Title: Homo sapiens CNP – 2',3'-cyclic-nucleotide 3'-phosphodiesterase (entries 1 to 241 of 1209)

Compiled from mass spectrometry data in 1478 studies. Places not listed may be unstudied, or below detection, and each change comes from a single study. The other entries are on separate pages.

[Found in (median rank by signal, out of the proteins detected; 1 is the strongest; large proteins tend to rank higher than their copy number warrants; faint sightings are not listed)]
- CA1 region of hippocampus; #1 of 5300 (1 study)
- entorhinal cortex; #1 of 4800 (1 study)
- perirhinal cortex; #2 of 4900 (1 study)
- brainstem; #6 of 4000 (1 study)
- cerebral cortex; #13 of 5500 (5 studies, 6 to 67)
- hippocampus; #13 of 4100 (4 studies, 1 to 21)
- substantia nigra; #12 of 3200 (4 studies, 10 to 18)
- white matter; #10 of 2000 (6 studies, 6 to 18)
- sensorimotor cortex; #14 of 3200 (1 study)
- premotor cortex; #15 of 3700 (1 study)
- motor cortex; #16 of 3000 (1 study)
- middle temporal gyrus; #19 of 3200 (1 study)
- temporal cortex; #24 of 4800 (2 studies, 19 to 28)
- brain; #20 of 3200 (8 studies, middle half 8 to 40)
- brain parenchyma; #11 of 570 (1 study)
- prefrontal cortex; #22 of 1600 (3 studies, 18 to 560)
- olfactory bulb; #32 of 3000 (2 studies, 13 to 50)
- frontal cortex; #35 of 3500 (6 studies, 22 to 180)
- cerebellum; #39 of 3700 (5 studies, 24 to 160)
- occipital cortex; #46 of 3800 (1 study)
- parietal cortex; #50 of 3700 (1 study)
- brain capillary; #21 of 390 (1 study)
- temporal lobe; #69 of 3800 (1 study)
- glioblastoma tumor; #65 of 3100 (1 study)
- amygdala; #61 of 1700 (1 study)
- cerebellar cortex; #64 of 1500 (1 study)
- Purkinje cells; #100 of 3400 (1 study)
- cerebral arteries; #40 of 430 (1 study)
- dorsolateral prefrontal cortex; #100 of 2800 (1 study)
- trigeminal ganglion; #100 of 2300 (1 study)
- high-grade glioma; #130 of 3500 (2 studies, 35 to 220)
- medulla oblongata; #130 of 2900 (1 study)
- differentiated neural progenitor cells; #210 of 5900 (1 study)
- dentate gyrus; #200 of 4900 (1 study)
- vestibular schwannoma; #66 of 530 (1 study)
- WM239A cells; #270 of 7200 (1 study)
- HLE-B3 cells; #240 of 4600 (1 study)
- sural nerve; #110 of 920 (1 study)
- MNT-1 cells; #300 of 5800 (2 studies, 290 to 300)
- HFE145 cells; #190 of 2400 (1 study)
- fibroblasts (Homo sapiens with Human betaherpesvirus 5); #320 of 6900 (1 study)
- decidua; #170 of 1900 (1 study)
- ReN-derived astrocytes; #190 of 2300 (1 study)
- RMG-1 cells; #210 of 2500 (1 study)
- peripheral nerve; #97 of 450 (1 study)
- iris; #250 of 2800 (1 study)
- SK-MEL-239 cells; #330 of 4700 (1 study)
- melanoma; #410 of 7300 (3 studies, 400 to 1600)
- KM12L4a cells; #370 of 5600 (1 study)
- valve interstitial cells; #430 of 7600 (1 study)
- iPSC-derived neural cells; #450 of 8300 (1 study)
- HepG2 cells; #390 of 5800 (21 studies, middle half 330 to 620)
- retinal pigment epithelium; #440 of 7100 (1 study)
- temporal artery; #330 of 4200 (1 study)
- MD55A3 cells; #480 of 7700 (1 study)
- pericytes; #440 of 6500 (1 study)
- iPSC-derived dopaminergic neurons; #510 of 8800 (1 study)
- astrocytes (Homo sapiens with Severe acute respiratory syndrome coronavirus 2); #420 of 5600 (1 study)
- astrocytes (Homo sapiens with Human immunodeficiency virus 1 with Severe acute respiratory syndrome coronavirus 2); #420 of 5600 (1 study)
- cervical squamous cell carcinoma cells; #450 of 6300 (1 study)
- proximal tubular epithelial cells; #460 of 6400 (1 study)
- kidney tubulointerstitium; #480 of 6800 (1 study)
- midbrain organoids; #380 of 4400 (2 studies, 120 to 640)
- Tig120 fibroblasts; #340 of 3500 (1 study)
- retina; #370 of 4100 (2 studies, 360 to 380)
- SEM cells; #540 of 8100 (1 study)
- SK-MEL-28 cells; #520 of 7000 (2 studies, 490 to 550)
- UPMD2 cells; #360 of 3200 (1 study)
- iPSC-derived retinal pigment epithelium; #570 of 7600 (1 study)
- HepAD38 cells; #430 of 4400 (1 study)
- K029A cells; #550 of 6600 (1 study)
- glioma stem cells; #570 of 7000 (3 studies, 280 to 1100)
- blood; #400 of 3400 (1 study)
- SF188 cells; #360 of 2800 (1 study)
- glioblastoma; #400 of 3400 (8 studies, middle half 91 to 620)
- 451Lu cells; #430 of 4000 (1 study)
- HFFF2 cells (Homo sapiens with Human betaherpesvirus 5); #580 of 6800 (1 study)
- epithelial cells; #390 of 2900 (1 study)
- HK-2 cells (Homo sapiens with Severe acute respiratory syndrome coronavirus 2); #480 of 4300 (1 study)
- cortical organoids; #510 of 4900 (4 studies, 250 to 630)
- osteoblasts; #620 of 7100 (1 study)
- U251 cells; #550 of 5400 (3 studies, 360 to 690)
- induced hepatocytes; #580 of 5900 (1 study)
- KM12SM cells; #620 of 6700 (1 study)
- synovial fibroblasts; #590 of 6000 (1 study)
- occipital artery; #490 of 4200 (1 study)
- KM12C cells; #630 of 6800 (1 study)
- RD cells (Homo sapiens with Enterovirus A71); #390 of 2600 (1 study)
- low-grade serous ovarian carcinoma cell lines; #560 of 5500 (1 study)
- A549 cells (Homo sapiens with Influenza A virus); #650 of 7100 (4 studies, 380 to 740)
- LGG275 astrocytoma cells; #560 of 5300 (1 study)
- kidney tubular epithelial cells; #740 of 9200 (1 study)
- HCCLM3 cells; #600 of 5800 (1 study)
- pericytes (Homo sapiens with Human immunodeficiency virus 1 with Severe acute respiratory syndrome coronavirus 2); #640 of 6500 (1 study)
- pericytes (Homo sapiens with Severe acute respiratory syndrome coronavirus 2); #660 of 6500 (1 study)
- Calu-3 cells; #710 of 7400 (2 studies, 470 to 940)
- BT-549 cells; #630 of 5900 (4 studies, 390 to 1200)
- HMC3 cells; #750 of 8100 (2 studies, 680 to 810)
- iPSC-derived astrocytes (Homo sapiens with JC polyomavirus); #730 of 7600 (1 study)
- A375 cells; #640 of 5800 (15 studies, middle half 560 to 790)
- cancer-associated fibroblasts; #700 of 6700 (2 studies, 600 to 800)
- GSC456 glioblastoma stem cells; #720 of 7000 (1 study)
- kidney cortex; #590 of 4600 (2 studies, 570 to 610)
- OECM-1 cells; #710 of 6700 (1 study)
- NUGC-4 cells; #420 of 2300 (1 study)
- glioblastoma stem cells; #480 of 2900 (2 studies, 220 to 730)
- mesangial cells; #740 of 6800 (1 study)
- MKN45 cells; #440 of 2400 (1 study)
- A549 cells (Homo sapiens with Human adenovirus C serotype 5); #670 of 5600 (1 study)
- HPNE cells; #630 of 4900 (1 study)
- BT-20 cells; #700 of 6000 (2 studies, 320 to 1100)
- Merkel cell carcinoma xenograft tumor (Homo sapiens with Mus musculus); #930 of 11000 (1 study)
- N/TERT-1 keratinocytes; #750 of 6900 (1 study)
- renal proximal tubular epithelial cells; #780 of 7500 (1 study)
- luminal progenitor cells; #690 of 5800 (1 study)
- differentiated neurons; #520 of 3200 (1 study)
- MRC-5 cells (Homo sapiens with Simian adenovirus Y25 with Severe acute respiratory syndrome coronavirus 2); #710 of 5900 (1 study)
- C3A cells; #550 of 3400 (1 study)
- organotypic epidermis; #760 of 6700 (1 study)
- thoracic aorta; #770 of 6800 (1 study)
- renal proximal tubular epithelial cells (Homo sapiens with BK polyomavirus); #810 of 7500 (1 study)
- urothelial tumoroids; #580 of 3800 (1 study)
- NB1 cells; #860 of 8300 (2 studies, 710 to 1000)
- HFF-1 cells (Homo sapiens with Human betaherpesvirus 5); #670 of 5100 (1 study)
- LX-2 cells; #810 of 7300 (2 studies, 760 to 860)
- craniopharyngioma; #580 of 3600 (1 study)
- telencephalic organoids; #740 of 5900 (1 study)
- Huh7 cells (Homo sapiens with SARS coronavirus); #780 of 6500 (1 study)
- iPSC-derived astrocytes; #800 of 6800 (4 studies, 320 to 1300)
- prostate; #490 of 2500 (4 studies, 280 to 910)
- pancreatic neuroendocrine neoplasm; #820 of 7000 (1 study)
- ovarian carcinoma; #650 of 4400 (1 study)
- SK-N-SH cells (Homo sapiens with Severe acute respiratory syndrome coronavirus 2); #670 of 4600 (1 study)
- synovial membrane; #820 of 7000 (1 study)
- 293T cells (Homo sapiens with Severe acute respiratory syndrome coronavirus 2); #860 of 7600 (1 study)
- OCI-Ly1 cells; #880 of 7900 (1 study)
- ERα-CALUX cells; #680 of 4700 (1 study)
- fibroblasts; #820 of 6800 (5 studies, 620 to 2100)
- A375R cells; #750 of 5600 (1 study)
- HEL cells; #740 of 5500 (1 study)
- differentiated SH-SY5Y cells; #360 of 1300 (1 study)
- WM-266-4 cells; #500 of 2500 (1 study)
- hippocampal graft (Homo sapiens with Mus musculus); #880 of 7600 (1 study)
- stem cell-derived cardiomyocyte aggregates; #640 of 4000 (1 study)
- embryoid bodies; #860 of 7200 (1 study)
- neural stem cells; #930 of 8400 (2 studies, 630 to 1200)
- OMM2.3 cells; #580 of 3300 (1 study)
- RH36 cells; #660 of 4300 (1 study)
- cancer cell lines; #850 of 6900 (2 studies, 760 to 940)
- T24 cells; #770 of 5700 (3 studies, 720 to 1400)
- seminal plasma; #290 of 780 (1 study)
- bladder cancer cell lines; #730 of 4900 (1 study)
- THP-1 cells (Homo sapiens with Semliki Forest virus); #730 of 4900 (1 study)
- nasal mucosa; #660 of 4000 (1 study)
- medulloblastoma; #920 of 7700 (2 studies, 880 to 960)
- EBC-1 cells; #880 of 7100 (1 study)
- Flp-In T-REx 293 cells; #960 of 8300 (1 study)
- low-grade serous ovarian cancer cells; #620 of 3400 (1 study)
- LS180 cells; #1100 of 11000 (1 study)
- MelJuSo cells; #760 of 5000 (2 studies)
- GAMG cells; #900 of 7000 (2 studies, 800 to 990)
- medulloblastoma tumor; #980 of 8300 (1 study)
- adipocytes; #660 of 3700 (2 studies, 620 to 700)
- T-REx-293 cells; #910 of 7100 (2 studies, 880 to 940)
- 92-1 cells; #590 of 2900 (1 study)
- HFFF2 cells; #890 of 6700 (1 study)
- tumor pericytes; #810 of 5600 (1 study)
- olfactory mucosa; #630 of 3300 (1 study)
- lentoid bodies; #1000 of 8700 (1 study)
- hepatic stellate cells; #870 of 6400 (1 study)
- Ishikawa cells; #800 of 5400 (2 studies, 540 to 1100)
- SK-MEL-2 cells; #880 of 6600 (1 study)
- urothelial tumor cells; #670 of 3700 (1 study)
- infected red blood cells (Plasmodium falciparum with Homo sapiens); #480 of 1900 (1 study)
- ovarian tumor; #940 of 7300 (3 studies, 910 to 1300)
- 3D bone model; #640 of 3300 (1 study)
- tonsil; #780 of 5000 (1 study)
- RS4;11 cells; #840 of 5800 (1 study)
- THP-1 cells (Homo sapiens with Mycobacterium marinum); #610 of 3100 (1 study)
- Calu-3 cells (Homo sapiens with Severe acute respiratory syndrome coronavirus 2); #950 of 7400 (4 studies, 580 to 2000)
- cerebral organoids; #840 of 5700 (8 studies, middle half 670 to 1100)
- gastric cancer cell lines; #960 of 7500 (1 study)
- SW480 cells; #890 of 6500 (9 studies, middle half 540 to 1000)
- osteosarcoma cells; #940 of 7100 (1 study)
- 1321N1 cells; #1200 of 11000 (1 study)
- breast; #870 of 5900 (3 studies, 860 to 1400)
- EA.hy926 cells; #1000 of 7900 (2 studies, 680 to 1300)
- iPSC-derived cortical neurons; #840 of 5500 (2 studies, 540 to 1100)
- brown adipocytes; #630 of 3100 (1 study)
- CHME3 cells; #700 of 3800 (1 study)
- MOLT-4 cells; #860 of 5600 (2 studies, 780 to 930)
- SaOS-2 cells; #840 of 5400 (2 studies, 760 to 930)
- HSMM-C3 cells; #740 of 4100 (1 study)
- NCI-H1568 cells; #980 of 7200 (1 study)
- PEO1 cells; #920 of 6300 (1 study)
- ovarian clear cell carcinoma cells; #910 of 6100 (1 study)
- iPSC-derived cardioids; #790 of 4600 (1 study)
- COR-L24 cells; #1100 of 8500 (1 study)
- tumor; #920 of 6200 (1 study)
- iPSC-derived neuronal cells; #1000 of 7600 (1 study)
- 1BR3-hTERT cells; #1000 of 7400 (1 study)
- epiretinal membrane; #400 of 1200 (1 study)
- SET-2 cells; #900 of 5900 (1 study)
- liver spheroids; #900 of 5900 (1 study)
- dermal fibroblasts; #860 of 5300 (10 studies, middle half 830 to 990)
- lymphoma cell lines; #1100 of 9100 (1 study)
- semen; #420 of 1300 (2 studies, 380 to 470)
- patient-derived glioblastoma cells; #760 of 4100 (1 study)
- iPSC-derived midbrain dopaminergic neurons; #980 of 6800 (2 studies, 790 to 1200)
- Capan-2 cells; #840 of 4900 (1 study)
- skin tumor; #960 of 6500 (1 study)
- MIA PaCa-2 cells; #860 of 5200 (11 studies, middle half 630 to 990)
- colon submucosa/wall; #660 of 3000 (1 study)
- red blood cells; #330 of 760 (5 studies, 120 to 500)
- dermal microvascular endothelial cells; #980 of 6700 (2 studies, 940 to 1000)
- TT cells; #1100 of 8100 (1 study)
- bone marrow mesenchymal stem cells; #760 of 4000 (3 studies, 650 to 1300)
- A549 cells; #950 of 6200 (30 studies, middle half 730 to 1200)
- MFM223 and MDA-MB-231 cells; #1000 of 6900 (1 study)
- IMR-90 cells; #1100 of 7500 (1 study)
- colon goblet cells; #1000 of 6800 (1 study)
- AC16 cells (Homo sapiens with Severe acute respiratory syndrome coronavirus 2); #810 of 4400 (1 study)
- podocytes; #630 of 2700 (2 studies, 360 to 900)
- Caco-2 cells (Homo sapiens with Severe acute respiratory syndrome coronavirus 2); #880 of 5100 (4 studies, 620 to 940)
- NCI-H2030 cells; #930 of 5600 (2 studies, 640 to 1200)
- pancreatic tumor; #880 of 5100 (4 studies, 790 to 1000)
- adrenal medulla; #610 of 2400 (1 study)
- A549 cells (Homo sapiens with Influenza B virus); #900 of 5300 (1 study)
- Hs 578T cells; #940 of 5600 (2 studies, 810 to 1100)
- U1 cells (Homo sapiens with Human immunodeficiency virus 1); #1000 of 6400 (1 study)
- bone marrow plasma cells; #890 of 4900 (2 studies, 840 to 940)
- HT-29 cells; #1100 of 7100 (6 studies, 360 to 1900)
- BEAS-2B cells; #910 of 5100 (2 studies, 840 to 980)
- anterior lens capsule; #940 of 5500 (1 study)
- Ewing sarcoma xenograft tumors (Homo sapiens with Mus musculus); #960 of 5600 (1 study)
- liver sinusoidal endothelial cells; #1100 of 6800 (1 study)
- astrocytes; #810 of 4000 (3 studies, 330 to 1400)
- HFFF-TERT fibroblasts (Homo sapiens with Vaccinia virus); #1100 of 6900 (2 studies, 920 to 1200)
- exocrine pancreas parenchyma; #640 of 2500 (1 study)
- pancreatic duct-like organoids; #930 of 5200 (2 studies, 870 to 990)
- neural progenitor cells; #980 of 5700 (5 studies, 660 to 1400)